thiM Hydroxyethylthiazole kinase, Bacillus subtilis

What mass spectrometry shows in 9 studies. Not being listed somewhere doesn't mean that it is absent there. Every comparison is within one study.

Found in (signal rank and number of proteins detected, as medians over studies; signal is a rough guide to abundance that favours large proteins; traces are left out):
- spores and germinating cells | rank 680 of 1500 (1 study)
- spores | rank 740 of 1300 (1 study)
- cultured cells | rank 1000 of 1700 (5 studies, 850 to 1100)
- pellicle biofilm | rank 1600 of 2500 (1 study)

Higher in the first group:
- subtilin-induced IsaA production (2 h) vs non-induced, in cytosolic fraction of Bacillus subtilis 168 carrying pRAG3::isaA grown in LB medium: quantified only in IsaA induced (n=3)
- 3% ethanol (60 min) vs untreated, in Bacillus subtilis PY79 wild-type cells: 1.7× (n=3)
- 3% ethanol (60 min) vs untreated, in stressosome deletion strain, in Bacillus subtilis PY79 cells with clean deletion of rsbRA-rsbS and all other stressosome components: 1.7× (n=3)
- 3% ethanol (60 min) vs untreated, in rsbRA/rsbS stop-codon strain, in Bacillus subtilis PY79 cells with stop codons in rsbRA and rsbS and deletion of other stressosome components: 1.7× (n=3)
- 20 h vs 8 h of biofilm growth, in pellicle biofilm of Bacillus subtilis NCIB 3610: 1.5× (n=3)
- 32 h vs 8 h of biofilm growth, in pellicle biofilm of Bacillus subtilis NCIB 3610: 1.8× (n=3)